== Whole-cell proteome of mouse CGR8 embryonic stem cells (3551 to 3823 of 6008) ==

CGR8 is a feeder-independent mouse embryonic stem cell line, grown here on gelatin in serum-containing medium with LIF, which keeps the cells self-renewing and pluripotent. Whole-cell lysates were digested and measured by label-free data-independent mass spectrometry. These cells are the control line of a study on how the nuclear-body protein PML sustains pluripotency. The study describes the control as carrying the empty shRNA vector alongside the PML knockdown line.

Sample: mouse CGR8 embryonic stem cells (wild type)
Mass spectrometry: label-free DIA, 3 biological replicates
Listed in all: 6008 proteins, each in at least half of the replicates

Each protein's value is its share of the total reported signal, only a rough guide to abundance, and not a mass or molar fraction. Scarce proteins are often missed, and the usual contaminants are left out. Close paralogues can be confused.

3551. Lpcat1 Lysophosphatidylcholine acyltransferase 1	30 ppm
3552. Mettl13 eEF1A lysine and N-terminal methyltransferase	30 ppm
3553. Polr3f DNA-directed RNA polymerase III subunit RPC6	30 ppm
3554. Lrrfip1 Leucine-rich repeat flightless-interacting protein 1	30 ppm
3555. Q6PIU9 Uncharacterized protein FLJ45252 homolog	30 ppm
3556. Ubxn4 UBX domain-containing protein 4	30 ppm
3557. Arpp19 cAMP-regulated phosphoprotein 19	30 ppm
3558. Naa16 N-alpha-acetyltransferase 16, NatA auxiliary subunit	30 ppm
3559. Polr2h DNA-directed RNA polymerases I, II, and III subunit RPABC3	30 ppm
3560. Nde1 Nuclear distribution protein nudE homolog 1	30 ppm
3561. Tulp3 Tubby-related protein 3	30 ppm
3562. Epb41 Protein 4.1	30 ppm
3563. Slc4a7 Sodium bicarbonate cotransporter 3	30 ppm
3564. Gstm7 Glutathione S-transferase Mu 7	30 ppm
3565. Ina Alpha-internexin	30 ppm
3566. Adar Double-stranded RNA-specific adenosine deaminase	30 ppm
3567. Tsen34 tRNA-splicing endonuclease subunit Sen34	30 ppm
3568. Zwilch Protein zwilch homolog	30 ppm
3569. Skic2 Superkiller complex protein 2	30 ppm
3570. Ptk2 Focal adhesion kinase 1	30 ppm
3571. Commd2 COMM domain-containing protein 2	30 ppm
3572. Tns1 Tensin-1	30 ppm
3573. Gm11236 Predicted gene 11236	30 ppm
3574. Gemin2 Gem-associated protein 2	30 ppm
3575. Arxes1/Arxes2 Adipocyte-related X-chromosome expressed sequence 1	30 ppm
3576. Babam2 BRISC and BRCA1-A complex member 2	30 ppm
3577. Stk38 Serine/threonine-protein kinase 38	30 ppm
3578. Usp47 Ubiquitin carboxyl-terminal hydrolase 47	30 ppm
3579. Maged2 MAGE family member D2	30 ppm
3580. Dlg3 Disks large homolog 3	30 ppm
3581. Cox20 Cytochrome c oxidase assembly protein COX20, mitochondrial	30 ppm
3582. Stat2 Signal transducer and activator of transcription 2	30 ppm
3583. Nol12 Nucleolar protein 12	30 ppm
3584. Capn2 Calpain-2 catalytic subunit	30 ppm
3585. Polr3e DNA-directed RNA polymerase III subunit RPC5	30 ppm
3586. Parp2 Poly [ADP-ribose] polymerase 2	30 ppm
3587. Znf516 Zinc finger protein 516	30 ppm
3588. Setdb1 Histone-lysine N-methyltransferase SETDB1	30 ppm
3589. Abhd12 Lysophosphatidylserine lipase ABHD12	30 ppm
3590. Naa12 N-terminal amino-acid N(alpha)-acetyltransferase NatA	30 ppm
3591. 2700097O09Rik RIKEN cDNA 2700097O09 gene	30 ppm
3592. Nfkb2 Nuclear factor NF-kappa-B p100 subunit	30 ppm
3593. Map7d1 MAP7 domain-containing protein 1	30 ppm
3594. Sntb2 Beta-2-syntrophin	30 ppm
3595. Emc4 ER membrane protein complex subunit 4	30 ppm
3596. Znhit3 Zinc finger HIT domain-containing protein 3	30 ppm
3597. Lnpk Endoplasmic reticulum junction formation protein lunapark	30 ppm
3598. Ppp1r13l RelA-associated inhibitor	30 ppm
3599. Slc7a6os Probable RNA polymerase II nuclear localization protein SLC7A6OS	30 ppm
3600. Mapk14 Mitogen-activated protein kinase 14	30 ppm
3601. Faf2 FAS-associated factor 2	30 ppm
3602. Nt5c2 Cytosolic purine 5'-nucleotidase	30 ppm
3603. Tfap2c Transcription factor AP-2 gamma	30 ppm
3604. Epop Elongin BC and Polycomb repressive complex 2-associated protein	30 ppm
3605. Tubgcp4 Gamma-tubulin complex component 4	30 ppm
3606. Secisbp2 Selenocysteine insertion sequence-binding protein 2	30 ppm
3607. Limd2 LIM domain-containing protein 2	30 ppm
3608. Chmp1a Charged multivesicular body protein 1a	30 ppm
3609. Brwd1 Bromodomain and WD repeat-containing protein 1	30 ppm
3610. Cxadr Coxsackievirus and adenovirus receptor homolog	30 ppm
3611. Pls3 Plastin-3	30 ppm
3612. Gins2 DNA replication complex GINS protein PSF2	30 ppm
3613. Eef1akmt1 EEF1A lysine methyltransferase 1	30 ppm
3614. Nadk2 NAD kinase 2, mitochondrial	30 ppm
3615. Erf ETS domain-containing transcription factor ERF	30 ppm
3616. Dusp12 Dual specificity protein phosphatase 12	30 ppm
3617. Emc1 ER membrane protein complex subunit 1	29 ppm
3618. Zmym1 Zinc finger, MYM domain-containing 1	29 ppm
3619. Abraxas1 BRCA1-A complex subunit Abraxas 1	29 ppm
3620. Tmf1 TATA element modulatory factor	29 ppm
3621. Crym Ketimine reductase mu-crystallin	29 ppm
3622. Bcl2l13 Bcl-2-like protein 13	29 ppm
3623. Ncor2 Nuclear receptor corepressor 2	29 ppm
3624. Cwf19l2 CWF19-like protein 2	29 ppm
3625. Ldb1 LIM domain-binding protein 1	29 ppm
3626. Map1lc3b Microtubule-associated protein 1 light chain 3 beta	29 ppm
3627. Ctps2 CTP synthase 2	29 ppm
3628. Paat ATPase PAAT	29 ppm
3629. Terf1 Telomeric repeat-binding factor 1	29 ppm
3630. Thada tRNA (32-2'-O)-methyltransferase regulator THADA	29 ppm
3631. Akt2 RAC-beta serine/threonine-protein kinase	29 ppm
3632. Chchd4 Mitochondrial intermembrane space import and assembly protein 40	29 ppm, detected in 2 of 3
3633. Abt1 Activator of basal transcription 1	29 ppm
3634. Gmeb1 Glucocorticoid modulatory element-binding protein 1	29 ppm
3635. Stag3 Cohesin subunit SA-3	29 ppm
3636. Cetn3 Centrin-3	29 ppm
3637. Pir Pirin	29 ppm
3638. Flii Protein flightless-1 homolog	29 ppm
3639. Eif4e2 Eukaryotic translation initiation factor 4E type 2	29 ppm
3640. Gpn1 GPN-loop GTPase 1	29 ppm
3641. Mrps7 Small ribosomal subunit protein uS7m	29 ppm
3642. Irf3 Interferon regulatory factor 3	29 ppm
3643. Zmym4 Zinc finger MYM-type protein 4	29 ppm
3644. Ints4 Integrator complex subunit 4	29 ppm
3645. Znf583 Zinc finger protein 583	29 ppm
3646. Nefh Neurofilament heavy polypeptide	29 ppm
3647. Sh3pxd2a SH3 and PX domain-containing protein 2A	29 ppm
3648. Rapgef2 Rap guanine nucleotide exchange factor 2	29 ppm, detected in 2 of 3
3649. Snx30 Sorting nexin-30	29 ppm
3650. Plxnc1 Plexin-C1	29 ppm
3651. Oas1a 2'-5'-oligoadenylate synthase 1A	29 ppm
3652. Pcif1 mRNA (2'-O-methyladenosine-N(6)-)-methyltransferase	29 ppm
3653. Pdhx Pyruvate dehydrogenase protein X component, mitochondrial	29 ppm
3654. Crtap Cartilage-associated protein	29 ppm
3655. Wdr91 WD repeat-containing protein 91	29 ppm
3656. Deptor DEP domain-containing mTOR-interacting protein	29 ppm
3657. Map2k6 Dual specificity mitogen-activated protein kinase kinase 6	29 ppm
3658. Tiam1 Rho guanine nucleotide exchange factor TIAM1	29 ppm
3659. Tsnax Translin-associated protein X	29 ppm
3660. Uaca Uveal autoantigen with coiled-coil domains and ankyrin repeats	29 ppm
3661. Trip11 Thyroid hormone receptor interactor 11	29 ppm
3662. Traf3ip1 TRAF3-interacting protein 1	29 ppm
3663. Dgke Diacylglycerol kinase epsilon	29 ppm
3664. Usp37 Ubiquitin carboxyl-terminal hydrolase 37	29 ppm
3665. Gmpr2 GMP reductase 2	29 ppm
3666. Plekhg5 Pleckstrin homology domain-containing family G member 5	29 ppm
3667. Kti12 Protein KTI12 homolog	29 ppm, detected in 2 of 3
3668. Abcd3 ATP-binding cassette sub-family D member 3	29 ppm
3669. Ints10 Integrator complex subunit 10	29 ppm
3670. Jund Transcription factor JunD	29 ppm
3671. Ppfibp1 Liprin-beta-1	29 ppm
3672. Kcmf1 E3 ubiquitin-protein ligase KCMF1	29 ppm
3673. Dlgap4 Disks large-associated protein 4	29 ppm
3674. Triml2 Tripartite motif family-like 2	29 ppm
3675. Polr2g DNA-directed RNA polymerase II subunit RPB7	29 ppm
3676. Smad2 Mothers against decapentaplegic homolog 2	29 ppm
3677. Vps52 Vacuolar protein sorting-associated protein 52 homolog	29 ppm
3678. Nle1 Notchless protein homolog 1	29 ppm
3679. Epc2 Enhancer of polycomb homolog 2	29 ppm
3680. Nadk NAD kinase	29 ppm
3681. Fcsk L-fucose kinase	29 ppm
3682. Aven Cell death regulator Aven	29 ppm
3683. Pdcl Phosducin-like protein	29 ppm
3684. Dph2 2-(3-amino-3-carboxypropyl)histidine synthase subunit 2	29 ppm
3685. Cog3 Conserved oligomeric Golgi complex subunit 3	29 ppm
3686. Arid3a AT-rich interactive domain-containing protein 3A	29 ppm
3687. Slu7 Pre-mRNA-splicing factor SLU7	29 ppm
3688. Ctu1 Cytoplasmic tRNA 2-thiolation protein 1	29 ppm
3689. Top2b DNA topoisomerase 2-beta	29 ppm
3690. Rock1 Rho-associated protein kinase 1	28 ppm
3691. Hccs Holocytochrome c-type synthase	28 ppm
3692. Chmp2b Charged multivesicular body protein 2b	28 ppm
3693. Fbxo15 F-box only protein 15	28 ppm
3694. Gtpbp10 GTP-binding protein 10	28 ppm
3695. Fxyd6 FXYD domain-containing ion transport regulator 6	28 ppm
3696. Phf14 PHD finger protein 14	28 ppm
3697. Trappc3 Trafficking protein particle complex subunit 3	28 ppm
3698. Ears2 Nondiscriminating glutamyl-tRNA synthetase EARS2, mitochondrial	28 ppm
3699. Tbrg1 Transforming growth factor beta regulator 1	28 ppm, detected in 2 of 3
3700. Trrap Transformation/transcription domain-associated protein	28 ppm
3701. Rcor1 REST corepressor 1	28 ppm
3702. Gpalpp1 GPALPP motifs-containing protein 1	28 ppm
3703. Ntmt1 N-terminal Xaa-Pro-Lys N-methyltransferase 1	28 ppm
3704. Mdp1 Magnesium-dependent phosphatase 1	28 ppm
3705. Golph3 Golgi phosphoprotein 3	28 ppm
3706. B4galnt3 Beta-1,4-N-acetylgalactosaminyltransferase 3	28 ppm
3707. Pimreg Protein PIMREG	28 ppm
3708. Eno3 Beta-enolase	28 ppm
3709. Bcar1 Breast cancer anti-estrogen resistance protein 1	28 ppm
3710. Mrfap1 MORF4 family-associated protein 1	28 ppm
3711. Tk1 Thymidine kinase, cytosolic	28 ppm, detected in 2 of 3
3712. Ccdc88a Girdin	28 ppm
3713. Tpd52l1 Tumor protein D53	28 ppm
3714. IntS13 Integrator complex subunit 13	28 ppm
3715. Smtn Smoothelin	28 ppm
3716. Fam3c Protein FAM3C	28 ppm
3717. Ppil2 RING-type E3 ubiquitin-protein ligase PPIL2	28 ppm
3718. Abcf3 ATP-binding cassette sub-family F member 3	28 ppm
3719. Micos13 MICOS complex subunit MIC13	28 ppm
3720. Ist1 IST1 homolog	28 ppm
3721. Pphln1 Periphilin-1	28 ppm
3722. Pex6 Peroxisomal ATPase PEX6	28 ppm
3723. Mrpl4 Large ribosomal subunit protein uL4m	28 ppm
3724. Smap2 Stromal membrane-associated protein 2	28 ppm
3725. Stat1 Signal transducer and activator of transcription 1	28 ppm
3726. Rprd1a Regulation of nuclear pre-mRNA domain-containing protein 1A	28 ppm
3727. Ecsit Evolutionarily conserved signaling intermediate in Toll pathway, mitochondrial	28 ppm
3728. Mcts2 Malignant T-cell-amplified sequence 2	28 ppm
3729. Raf1 RAF proto-oncogene serine/threonine-protein kinase	28 ppm
3730. Cenpe Centromere-associated protein E	28 ppm
3731. Smg8 Nonsense-mediated mRNA decay factor SMG8	28 ppm
3732. Ndufb8 NADH dehydrogenase [ubiquinone] 1 beta subcomplex subunit 8, mitochondrial	28 ppm
3733. Itsn2 Intersectin-2	28 ppm
3734. Zfp978 Zinc finger protein 978	28 ppm
3735. Efhd2 EF-hand domain-containing protein D2	28 ppm
3736. Wdr11 WD repeat-containing protein 11	28 ppm
3737. Ltn1 E3 ubiquitin-protein ligase listerin	28 ppm
3738. Pcbp4 Poly(rC)-binding protein 4	28 ppm, detected in 2 of 3
3739. Bid BH3-interacting domain death agonist	28 ppm
3740. Xpnpep3 Xaa-Pro aminopeptidase 3	28 ppm
3741. Cdca2 Cell division cycle-associated protein 2	28 ppm
3742. Slmap Sarcolemmal membrane-associated protein	28 ppm
3743. Eny2 Transcription and mRNA export factor ENY2	28 ppm
3744. Sar1b Small COPII coat GTPase SAR1B	28 ppm
3745. Plod3 Multifunctional procollagen lysine hydroxylase and glycosyltransferase LH3	28 ppm
3746. Apoo MICOS complex subunit Mic26	28 ppm
3747. Map2k7 Dual specificity mitogen-activated protein kinase kinase 7	28 ppm
3748. Surf2 Surfeit locus protein 2	28 ppm
3749. Grk2 Beta-adrenergic receptor kinase 1	28 ppm
3750. Adpgk ADP-dependent glucokinase	28 ppm
3751. Kntc1 Kinetochore-associated protein 1	28 ppm
3752. Rad18 E3 ubiquitin-protein ligase RAD18	28 ppm
3753. Cfap36 Cilia- and flagella-associated protein 36	28 ppm
3754. Lsr Lipolysis-stimulated lipoprotein receptor	28 ppm
3755. Map4k5 Mitogen-activated protein kinase kinase kinase kinase 5	28 ppm
3756. Fhl1 Four and a half LIM domains protein 1	28 ppm
3757. Mrpl20 Large ribosomal subunit protein bL20m	28 ppm
3758. Q9CR55 UPF0547 protein C16orf87 homolog	28 ppm, detected in 2 of 3
3759. Dnttip1 Deoxynucleotidyltransferase terminal-interacting protein 1	28 ppm
3760. Ostc Oligosaccharyltransferase complex subunit OSTC	28 ppm
3761. Sdhaf2 Succinate dehydrogenase assembly factor 2, mitochondrial	28 ppm
3762. Arih1 E3 ubiquitin-protein ligase ARIH1	28 ppm
3763. Nudt9 ADP-ribose pyrophosphatase, mitochondrial	28 ppm
3764. Mia2 Melanoma inhibitory activity protein 2	28 ppm
3765. Ttc38 Tetratricopeptide repeat protein 38	28 ppm
3766. Unc45a Protein unc-45 homolog A	28 ppm
3767. Tmed2 Transmembrane emp24 domain-containing protein 2	27 ppm
3768. Dnajc3 DnaJ homolog subfamily C member 3	27 ppm
3769. Polr2l DNA-directed RNA polymerases I, II, and III subunit RPABC5	27 ppm
3770. Gm21293 Predicted gene, 21293	27 ppm
3771. Kpna4 Importin subunit alpha-3	27 ppm
3772. Numb Protein numb homolog	27 ppm
3773. Terf2 Telomeric repeat-binding factor 2	27 ppm
3774. Tnks1bp1 182 kDa tankyrase-1-binding protein	27 ppm
3775. Eral1 GTPase Era, mitochondrial	27 ppm
3776. Stx18 Syntaxin-18	27 ppm
3777. Sbf1 Myotubularin-related protein 5	27 ppm
3778. Ptpn11 Tyrosine-protein phosphatase non-receptor type 11	27 ppm
3779. Exd2 Exonuclease 3'-5' domain-containing protein 2	27 ppm
3780. Plekha2 Pleckstrin homology domain-containing family A member 2	27 ppm
3781. Slc29a1 Equilibrative nucleoside transporter 1	27 ppm
3782. Ptdss1 Phosphatidylserine synthase 1	27 ppm
3783. Specc1 Cytospin-B	27 ppm
3784. Kank2 KN motif and ankyrin repeat domain-containing protein 2	27 ppm
3785. Znf609 Zinc finger protein 609	27 ppm
3786. Gpbp1 Vasculin	27 ppm
3787. Dcp1a mRNA-decapping enzyme 1A	27 ppm
3788. Ddrgk1 DDRGK domain-containing protein 1	27 ppm
3789. Arhgap17 Rho GTPase-activating protein 17	27 ppm
3790. Ankzf1 tRNA endonuclease ANKZF1	27 ppm
3791. Sptbn2 Spectrin beta chain	27 ppm
3792. Znf143 Zinc finger protein 143	27 ppm
3793. Prkaa1 5'-AMP-activated protein kinase catalytic subunit alpha-1	27 ppm
3794. Septin10 Septin-10	27 ppm
3795. Gadd45gip1 Large ribosomal subunit protein mL64	27 ppm
3796. Afg3l1 Mitochondrial inner membrane m-AAA protease component AFG3L1	27 ppm
3797. Timm23 Mitochondrial import inner membrane translocase subunit Tim23	27 ppm
3798. Pask PAS domain-containing serine/threonine-protein kinase	27 ppm
3799. Oplah 5-oxoprolinase	27 ppm
3800. Auh Methylglutaconyl-CoA hydratase, mitochondrial	27 ppm
3801. Pias2 E3 SUMO-protein ligase PIAS2	27 ppm
3802. Kdm5c Lysine-specific demethylase 5C	27 ppm
3803. Sorbs1 Sorbin and SH3 domain-containing protein 1	27 ppm
3804. Ank3 Ankyrin-3	27 ppm
3805. Mpp1 55 kDa erythrocyte membrane protein	27 ppm
3806. Cab39 Calcium-binding protein 39	27 ppm
3807. Abl2 Tyrosine-protein kinase ABL2	27 ppm
3808. Vars2 Valine--tRNA ligase, mitochondrial	27 ppm
3809. Dohh Deoxyhypusine hydroxylase	27 ppm
3810. Far1 Fatty acyl-CoA reductase 1	27 ppm
3811. Stam Signal transducing adapter molecule 1	27 ppm
3812. Rras2 Ras-related protein R-Ras2	27 ppm
3813. Fbxl19 F-box/LRR-repeat protein 19	27 ppm
3814. Pitpnc1 Cytoplasmic phosphatidylinositol transfer protein 1	27 ppm
3815. Smg7 Nonsense-mediated mRNA decay factor SMG7	27 ppm
3816. Spcs3 Signal peptidase complex subunit 3	27 ppm
3817. Cops7a COP9 signalosome complex subunit 7a	27 ppm
3818. Cox15 Heme A synthase COX15	27 ppm
3819. Dad1 Dolichyl-diphosphooligosaccharide--protein glycosyltransferase subunit DAD1	27 ppm, detected in 2 of 3
3820. Wdr89 WD repeat-containing protein 89	27 ppm
3821. Rasal2 RAS protein activator-like 2	27 ppm
3822. Trim6 Tripartite motif-containing protein 6	27 ppm
3823. Rad51c DNA repair protein RAD51 homolog 3	27 ppm